# MSMEG_4183 Phosphoglycolate phosphatase, chromosomal, Mycolicibacterium smegmatis

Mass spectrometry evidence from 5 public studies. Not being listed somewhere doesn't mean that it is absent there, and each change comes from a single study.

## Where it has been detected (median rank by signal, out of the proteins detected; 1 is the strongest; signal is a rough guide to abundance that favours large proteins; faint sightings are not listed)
- cultured cells [#1000 of 3600 (5 studies, 710 to 1600)]

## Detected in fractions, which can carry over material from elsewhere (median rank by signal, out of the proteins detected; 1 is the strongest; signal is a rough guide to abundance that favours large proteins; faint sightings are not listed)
- cultured cells, ribosomes [#920 of 3100 (1 study)]

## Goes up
- Mycolicibacterium smegmatis mc2155 altRP operon deletion mutant cultures vs Mycolicibacterium smegmatis mc2155 wild-type cultures; ΔaltRP mutant vs wild type, both zinc-limited: quantified only in ΔaltRP zinc-limited (n=3)

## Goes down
- Mycolicibacterium smegmatis MC2 155 cultures grown in 7H9 medium; heat shock 45 °C for 3 h vs 37 °C, wild type: 2.7-fold (n=3)